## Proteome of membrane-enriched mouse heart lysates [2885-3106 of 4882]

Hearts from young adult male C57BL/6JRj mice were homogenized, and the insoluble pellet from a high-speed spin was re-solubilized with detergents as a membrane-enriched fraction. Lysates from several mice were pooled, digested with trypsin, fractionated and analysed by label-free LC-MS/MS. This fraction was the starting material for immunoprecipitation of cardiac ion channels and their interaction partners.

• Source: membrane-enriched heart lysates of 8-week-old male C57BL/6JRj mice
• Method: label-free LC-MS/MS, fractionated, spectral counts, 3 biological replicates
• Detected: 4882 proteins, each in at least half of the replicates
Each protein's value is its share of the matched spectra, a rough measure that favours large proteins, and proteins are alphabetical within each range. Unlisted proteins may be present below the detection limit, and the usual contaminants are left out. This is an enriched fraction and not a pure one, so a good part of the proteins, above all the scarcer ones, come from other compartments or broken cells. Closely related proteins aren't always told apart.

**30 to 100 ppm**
Aarsd1 (Alanyl-tRNA editing protein Aarsd1): annotated in: cytoplasm; Ablim2 (Actin-binding LIM protein 2): annotated in: cytoplasm; Afap1l1 (Actin filament-associated protein 1-like 1): annotated in: cytoplasm and cell projection; Agfg1 (Arf-GAP domain and FG repeat-containing protein 1): annotated in: nucleus and cytoplasmic vesicle; Akap5 (A-kinase anchor protein 5): annotated in: postsynaptic recycling endosome membrane and cell projection; Aldh18a1 (Delta-1-pyrroline-5-carboxylate synthase): annotated in: mitochondrion; Ap1g1 (AP-1 complex subunit gamma-1): annotated in: Golgi and cytoplasmic vesicle; Ap1m1 (AP-1 complex subunit mu-1): annotated in: Golgi and cytoplasmic vesicle; Apex1 (DNA repair nuclease/redox regulator APEX1): annotated in: nucleus and nucleolus; Arfgef1 (Brefeldin A-inhibited guanine nucleotide-exchange protein 1): annotated in: cytoplasm and perinuclear region; Arhgef17 (Rho guanine nucleotide exchange factor 17); Arih1 (E3 ubiquitin-protein ligase ARIH1): annotated in: cytoplasm and nucleus; Arrb1 (Beta-arrestin-1): annotated in: cytoplasm and nucleus; Atp6ap1 (V-type proton ATPase subunit S1): annotated in: endoplasmic reticulum and cytoplasmic vesicle; Atxn10 (Ataxin-10): annotated in: cytoplasm and perinuclear region; Azgp1 (Zinc-alpha-2-glycoprotein): annotated in: secreted; Bax (Apoptosis regulator BAX): annotated in: mitochondrion and cytoplasm.
Bltp2 (Bridge-like lipid transfer protein family member 2): annotated in: cell membrane and endoplasmic reticulum; Bsdc1 (BSD domain-containing protein 1); Capg (Macrophage-capping protein): annotated in: nucleus and cytoplasm; Cbr3 (Carbonyl reductase [NADPH] 3): annotated in: cytoplasm; Cd2ap (CD2-associated protein): annotated in: cytoplasm and cytoskeleton; Cd9 (CD9 antigen): annotated in: cell membrane and membrane; Cdc73 (Parafibromin): annotated in: nucleus; Cdk5 (Cyclin-dependent kinase 5): annotated in: nucleus and cytoplasm; Ceacam1 (Cell adhesion molecule CEACAM1): annotated in: cell membrane and lateral cell membrane; Cert1 (Ceramide transfer protein): annotated in: cytoplasm and Golgi; Chmp6 (Charged multivesicular body protein 6): annotated in: endomembrane system and endosome membrane; Chpt1 (Cholinephosphotransferase 1): annotated in: Golgi; Cnbp (CCHC-type zinc finger nucleic acid binding protein): annotated in: nucleus and cytoplasm; Coa6 (Cytochrome c oxidase assembly factor 6 homolog): annotated in: mitochondrion; Cog6 (Conserved oligomeric Golgi complex subunit 6): annotated in: Golgi; Colec12 (Collectin-12): annotated in: membrane; Colgalt1 (Procollagen galactosyltransferase 1): annotated in: endoplasmic reticulum.
Copz1 (Coatomer subunit zeta-1): annotated in: cytoplasm and Golgi; Cox16 (Cytochrome c oxidase assembly protein COX16 homolog, mitochondrial): annotated in: mitochondrion; Cpm (Carboxypeptidase M): annotated in: cell membrane; Crip1 (Cysteine-rich protein 1); Crot (Peroxisomal carnitine O-octanoyltransferase): annotated in: peroxisome; Csad (Cysteine sulfinic acid decarboxylase); Ctnnal1 (Alpha-catulin): annotated in: cytoplasm and cytoskeleton; Ctsc (Dipeptidyl peptidase 1): annotated in: lysosome; Ctsh (Pro-cathepsin H): annotated in: lysosome; Cyp20a1 (Cytochrome P450 20A1): annotated in: membrane; Ddx42 (ATP-dependent RNA helicase DDX42): annotated in: cytoplasm and nucleus; Denr (Density-regulated protein): annotated in: cytoplasm; Dmxl1 (DmX-like protein 1); Dnajc15 (DnaJ homolog subfamily C member 15): annotated in: mitochondrion; Dnajc16 (DnaJ homolog subfamily C member 16): annotated in: endoplasmic reticulum; Dnajc4 (DnaJ homolog subfamily C member 4): annotated in: membrane; Dock6 (Dedicator of cytokinesis protein 6): annotated in: cytoplasm and perinuclear region.
Drg2 (Developmentally-regulated GTP-binding protein 2): annotated in: nucleus and cytoplasm; Dynlt1 (Dynein light chain Tctex-type 1): annotated in: Golgi and cytoplasm; Ecm1 (Extracellular matrix protein 1): annotated in: secreted and extracellular space; Ehd3 (EH domain-containing protein 3): annotated in: recycling endosome membrane and cell membrane; Eif2b4 (Translation initiation factor eIF2B subunit delta): annotated in: cytoplasm and cytosol; Eif6 (Eukaryotic translation initiation factor 6): annotated in: cytoplasm and nucleus; Epb41l1 (Band 4.1-like protein 1): annotated in: cytoplasm and cytoskeleton; Eps8 (Epidermal growth factor receptor kinase substrate 8): annotated in: cytoplasm and cell cortex; Etfrf1 (Electron transfer flavoprotein regulatory factor 1): annotated in: mitochondrion; F10 (Coagulation factor X): annotated in: secreted; F12 (Coagulation factor XII): annotated in: secreted; Fam98a (Protein FAM98A); Fbxo22 (F-box only protein 22): annotated in: cytoplasm and myofibril; Fcho2 (F-BAR domain only protein 2): annotated in: membrane and clathrin-coated pit; Fgf1 (Fibroblast growth factor 1): annotated in: secreted and cytoplasm; Fkbp10 (Peptidyl-prolyl cis-trans isomerase FKBP10): annotated in: endoplasmic reticulum; Fkbp9 (Peptidyl-prolyl cis-trans isomerase FKBP9): annotated in: endoplasmic reticulum.
Fndc3b (Fibronectin type III domain-containing protein 3B): annotated in: membrane; Galnt1 (Polypeptide N-acetylgalactosaminyltransferase 1): annotated in: Golgi and secreted; Galt (Galactose-1-phosphate uridylyltransferase); Ggct (Gamma-glutamylcyclotransferase); Glb1 (Beta-galactosidase): annotated in: lysosome; Glipr2 (Golgi-associated plant pathogenesis-related protein 1): annotated in: Golgi; Gns (N-acetylglucosamine-6-sulfatase): annotated in: lysosome; Golph3 (Golgi phosphoprotein 3): annotated in: Golgi and mitochondrion; Gopc (Golgi-associated PDZ and coiled-coil motif-containing protein): annotated in: cytoplasm and Golgi; Hdhd3 (Haloacid dehalogenase-like hydrolase domain-containing protein 3); Homer3 (Homer protein homolog 3): annotated in: cytoplasm and postsynaptic density; Hpcal1 (Hippocalcin-like protein 1): annotated in: membrane; Hsbp1 (Heat shock factor-binding protein 1): annotated in: nucleus; Hsd11b1 (11-beta-hydroxysteroid dehydrogenase 1): annotated in: endoplasmic reticulum; Itgam (Integrin alpha-M): annotated in: cell membrane and membrane raft; Kcnj5 (G protein-activated inward rectifier potassium channel 4): annotated in: membrane; Kdr (Vascular endothelial growth factor receptor 2): annotated in: cell junction and endoplasmic reticulum.
Kif2a (Kinesin-like protein KIF2A): annotated in: cytoplasm and cytoskeleton; Klc2 (Kinesin light chain 2): annotated in: cytoplasm and cytoskeleton; L1cam (Neural cell adhesion molecule L1): annotated in: cell membrane and cell projection; Ldah (Lipid droplet-associated hydrolase): annotated in: lipid droplet and endoplasmic reticulum; Lemd3 (Inner nuclear membrane protein Man1): annotated in: nucleus; Lims2 (LIM and senescent cell antigen-like-containing domain protein 2): annotated in: cell junction and focal adhesion; Lrrc10 (Leucine-rich repeat-containing protein 10): annotated in: nucleus; Lsm2 (U6 snRNA-associated Sm-like protein LSm2): annotated in: nucleus; Lyrm7 (Complex III assembly factor LYRM7): annotated in: mitochondrion; Map3k5 (Mitogen-activated protein kinase kinase kinase 5): annotated in: cytoplasm and endoplasmic reticulum; Mapk8ip3 (C-Jun-amino-terminal kinase-interacting protein 3): annotated in: cytoplasm and Golgi; Me2 (NAD-dependent malic enzyme, mitochondrial): annotated in: mitochondrion; Mical1 ([F-actin]-monooxygenase MICAL1): annotated in: cytoplasm and cytoskeleton; Micu1 (Calcium uptake protein 1, mitochondrial): annotated in: mitochondrion; Mindy1 (Ubiquitin carboxyl-terminal hydrolase MINDY-1); Mmgt1 (ER membrane protein complex subunit 5): annotated in: endoplasmic reticulum and Golgi; Mrpl18 (Large ribosomal subunit protein uL18m): annotated in: mitochondrion.
Mrpl52 (Large ribosomal subunit protein mL52): annotated in: mitochondrion; Mrps6 (Small ribosomal subunit protein bS6m): annotated in: mitochondrion; Mthfd1l (Monofunctional C1-tetrahydrofolate synthase, mitochondrial): annotated in: mitochondrion; Mtpn (Myotrophin): annotated in: cytoplasm and nucleus; Mtres1 (Mitochondrial transcription rescue factor 1): annotated in: mitochondrion; Mtrex (Exosome RNA helicase MTR4): annotated in: nucleus and nucleoplasm; Mttp (Microsomal triglyceride transfer protein large subunit): annotated in: endoplasmic reticulum and Golgi; Myo1e (Unconventional myosin-Ie): annotated in: cytoplasm and cell junction; Nans (N-acetylneuraminate-9-phosphate synthase): annotated in: cytoplasm; Ncstn (Nicastrin): annotated in: membrane and cytoplasmic vesicle membrane; Ndc1 (Nucleoporin NDC1): annotated in: nucleus and nuclear pore complex; Nedd8 (Ubiquitin-like protein NEDD8): annotated in: nucleus; Nfix (Nuclear factor 1 X-type): annotated in: nucleus; Nsdhl (Sterol-4-alpha-carboxylate 3-dehydrogenase, decarboxylating): annotated in: endoplasmic reticulum and lipid droplet; Nsun2 (RNA cytosine C(5)-methyltransferase NSUN2): annotated in: nucleus and nucleolus; Nt5c (5'(3')-deoxyribonucleotidase, cytosolic type): annotated in: cytoplasm; Ntpcr (Cancer-related nucleoside-triphosphatase homolog).
Nudt21 (Cleavage and polyadenylation specificity factor subunit 5): annotated in: nucleus and cytoplasm; Nudt3 (Diphosphoinositol polyphosphate phosphohydrolase 1): annotated in: cytoplasm and nucleus; Nudt7 (Peroxisomal coenzyme A diphosphatase NUDT7): annotated in: peroxisome; Pacs1 (Phosphofurin acidic cluster sorting protein 1): annotated in: Golgi; Pars2 (Probable proline--tRNA ligase, mitochondrial): annotated in: mitochondrion; Pcnt (Pericentrin): annotated in: cytoplasm and cytoskeleton; Pcsk1n (ProSAAS): annotated in: secreted and Golgi; Pcyox1l (Prenylcysteine oxidase 1-like): annotated in: secreted; Pdcl3 (Phosducin-like protein 3): annotated in: cytoplasm and perinuclear region; Pecr (Peroxisomal trans-2-enoyl-CoA reductase): annotated in: peroxisome; Pex11b (Peroxisomal membrane protein 11B): annotated in: peroxisome; Pfas (Phosphoribosylformylglycinamidine synthase): annotated in: cytoplasm; Pfdn5 (Prefoldin subunit 5): annotated in: nucleus; Phyhd1 (Phytanoyl-CoA dioxygenase domain-containing protein 1); Pip4p2 (Type 2 phosphatidylinositol 4,5-bisphosphate 4-phosphatase): annotated in: late endosome membrane and lysosome; Plcb3 (1-phosphatidylinositol 4,5-bisphosphate phosphodiesterase beta-3): annotated in: cytoplasm and membrane; Pofut1 (GDP-fucose protein O-fucosyltransferase 1): annotated in: endoplasmic reticulum.
Ppil1 (Peptidyl-prolyl cis-trans isomerase-like 1): annotated in: nucleus; Ppl (Periplakin): annotated in: cell junction and desmosome; Ppp1r14c (Protein phosphatase 1 regulatory subunit 14C): annotated in: endomembrane system; Ppp6r1 (Serine/threonine-protein phosphatase 6 regulatory subunit 1): annotated in: cytoplasm; Prp4k (Serine/threonine-protein kinase PRP4 homolog): annotated in: nucleus and chromosome; Psme3 (Proteasome activator complex subunit 3): annotated in: nucleus and cytoplasm; Psmg1 (Proteasome assembly chaperone 1): annotated in: cytoplasm and endoplasmic reticulum; Ptpn2 (Tyrosine-protein phosphatase non-receptor type 2): annotated in: endoplasmic reticulum and nucleus; Q8C3W1 (Uncharacterized protein C1orf198 homolog): annotated in: cytoplasm; Qsox1 (Sulfhydryl oxidase 1): annotated in: Golgi and secreted; Qsox2 (Sulfhydryl oxidase 2): annotated in: membrane; Rab3ip (Rab-3A-interacting protein): annotated in: cytoplasm and nucleus; Rabgap1l (Rab GTPase-activating protein 1-like): annotated in: early endosome and Golgi; Rbfox2/Rbfox1 (RNA binding protein fox-1 homolog 2): annotated in: nucleus and cytoplasm; Rcn1 (Reticulocalbin-1): annotated in: endoplasmic reticulum; Rcn3 (Reticulocalbin-3): annotated in: endoplasmic reticulum; Rdh11 (Retinol dehydrogenase 11): annotated in: endoplasmic reticulum.
Reep3 (Receptor expression-enhancing protein 3): annotated in: endoplasmic reticulum; Rnf114 (E3 ubiquitin-protein ligase RNF114): annotated in: cytoplasm and nucleus; Rpl35 (Large ribosomal subunit protein uL29): annotated in: cytoplasm; Rpl39 (Large ribosomal subunit protein eL39): annotated in: cytoplasm; Sae1 (SUMO-activating enzyme subunit 1): annotated in: nucleus; Scyl2 (SCY1-like protein 2): annotated in: cytoplasmic vesicle and clathrin-coated vesicle; Sec11a (Signal peptidase complex catalytic subunit SEC11A): annotated in: endoplasmic reticulum; Selenom (Selenoprotein M): annotated in: cytoplasm and perinuclear region; Serpina6 (Corticosteroid-binding globulin): annotated in: secreted; Serpine2 (Glia-derived nexin): annotated in: secreted and extracellular space; Sh3bgrl3 (SH3 domain-binding glutamic acid-rich-like protein 3): annotated in: cytoplasm and cytosol; Siglec1 (Sialoadhesin): annotated in: cell membrane and secreted; Skic8 (Superkiller complex protein 8): annotated in: nucleus and cytoplasm; Slc25a19 (Mitochondrial thiamine pyrophosphate carrier): annotated in: mitochondrion; Slc25a40 (Mitochondrial glutathione transporter SLC25A40): annotated in: mitochondrion; Slc26a6 (Solute carrier family 26 member 6): annotated in: cell membrane and apical cell membrane; Slc44a1 (Choline transporter-like protein 1): annotated in: cell membrane and mitochondrion.
Smarca2 (SWI/SNF-related matrix-associated actin-dependent regulator of chromatin subfamily A member 2): annotated in: nucleus; Smarce1 (SWI/SNF-related matrix-associated actin-dependent regulator of chromatin subfamily E member 1): annotated in: nucleus; Smpd1 (Sphingomyelin phosphodiesterase): annotated in: lysosome and lipid droplet; Snx27 (Sorting nexin-27): annotated in: early endosome membrane and cytoplasm; Sp100 (Nuclear autoantigen Sp-100): annotated in: nucleus and pml body; Sparc (SPARC): annotated in: secreted and extracellular space; Spcs3 (Signal peptidase complex subunit 3): annotated in: endoplasmic reticulum; Srp9 (Signal recognition particle 9 kDa protein): annotated in: cytoplasm; Stard10 (START domain-containing protein 10): annotated in: cell projection and cilium; Stard7 (StAR-related lipid transfer protein 7, mitochondrial): annotated in: mitochondrion; Strn4 (Striatin-4): annotated in: cytoplasm and membrane; Stt3a (Dolichyl-diphosphooligosaccharide--protein glycosyltransferase subunit STT3A): annotated in: endoplasmic reticulum; Syn2 (Synapsin-2): annotated in: synapse; Sync (Syncoilin): annotated in: cytoplasm and perinuclear region; Syne3 (Nesprin-3): annotated in: nucleus and rough endoplasmic reticulum; Taok1 (Serine/threonine-protein kinase TAO1): annotated in: cytoplasm; Tap1 (Antigen peptide transporter 1): annotated in: endoplasmic reticulum.
Tatdn1 (Deoxyribonuclease TATDN1): annotated in: nucleus; Tbcb (Tubulin-folding cofactor B): annotated in: cytoplasm and cytoskeleton; Tcea1 (Transcription elongation factor A protein 1): annotated in: nucleus; Tfb1m (Dimethyladenosine transferase 1, mitochondrial): annotated in: mitochondrion; Thtpa (Thiamine-triphosphatase): annotated in: cytoplasm; Tial1 (Nucleolysin TIAR): annotated in: nucleus and cytoplasm; Tmem201 (Transmembrane protein 201): annotated in: nucleus; Tmem263 (Transmembrane protein 263): annotated in: membrane; Tmf1 (TATA element modulatory factor): annotated in: cytoplasm and nucleus; Tomm5 (Mitochondrial import receptor subunit TOM5 homolog): annotated in: mitochondrion; Treml1 (Trem-like transcript 1 protein): annotated in: cell membrane and cytoplasm; Trim3 (Tripartite motif-containing protein 3): annotated in: cytoplasm and early endosome; Trim47 (E3 ubiquitin-protein ligase TRIM47): annotated in: cytoplasm and nucleus; Trmt10c (tRNA methyltransferase 10 homolog C): annotated in: mitochondrion; Tsnax (Translin-associated protein X): annotated in: cytoplasm and perinuclear region; Ttc1 (Tetratricopeptide repeat protein 1); U2surp (U2 snRNP-associated SURP motif-containing protein): annotated in: nucleus.
Uba2 (SUMO-activating enzyme subunit 2): annotated in: cytoplasm and nucleus; Ube2g1 (Ubiquitin-conjugating enzyme E2 G1); Ube2z (Ubiquitin-conjugating enzyme E2 Z): annotated in: cytoplasm and nucleus; Ugt1a7/Ugt1a9/Ugt1a6/… (UDP-glucuronosyltransferase 1A7): annotated in: endoplasmic reticulum; Urod (Uroporphyrinogen decarboxylase): annotated in: cytoplasm and cytosol; Vac14 (Protein VAC14 homolog): annotated in: endosome membrane and microsome membrane; Vamp5 (Vesicle-associated membrane protein 5): annotated in: cell membrane and endomembrane system; Vamp8 (Vesicle-associated membrane protein 8): annotated in: lysosome and late endosome membrane; Vps26b (Vacuolar protein sorting-associated protein 26B): annotated in: cytoplasm and membrane; Vps28 (Vacuolar protein sorting-associated protein 28 homolog): annotated in: cell membrane and late endosome membrane; Vps33b (Vacuolar protein sorting-associated protein 33B): annotated in: late endosome membrane and lysosome; Vps35l (VPS35 endosomal protein-sorting factor-like): annotated in: membrane and endosome; Wdr13 (WD repeat-containing protein 13): annotated in: nucleus; Wdr37 (WD repeat-containing protein 37): annotated in: cytoplasm and nucleus; Wdr82 (WD repeat-containing protein 82): annotated in: nucleus and chromosome; Zfpl1 (Zinc finger protein-like 1): annotated in: Golgi; Zng1 (Zinc-regulated GTPase metalloprotein activator 1): annotated in: nucleus.
Zw10 (Centromere/kinetochore protein zw10 homolog): annotated in: cytoplasm and endoplasmic reticulum.